== Bordetella pertussis aroC – Chorismate synthase [Q7VY92] ==

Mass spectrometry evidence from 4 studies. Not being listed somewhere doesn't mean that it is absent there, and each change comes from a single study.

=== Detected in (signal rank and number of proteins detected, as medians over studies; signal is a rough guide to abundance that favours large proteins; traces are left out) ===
cultured cells [rank 490 of 1500 (4 studies, 390 to 680)]

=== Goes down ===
iron-depleted vs iron-replete medium, wild type — Bordetella pertussis Tohama I cultured in Steiner-Scholte medium — 1.7-fold (n=4)
iron-depleted vs iron-replete medium, hfq mutant — Bordetella pertussis Tohama I cultured in Steiner-Scholte medium — 1.7-fold (n=4)
JN1 rplN 5'-UTR mutant vs wild type — TCA-precipitated culture supernatant of Bordetella pertussis Tohama I grown in Stainer-Scholte medium — 2.6-fold (n=3)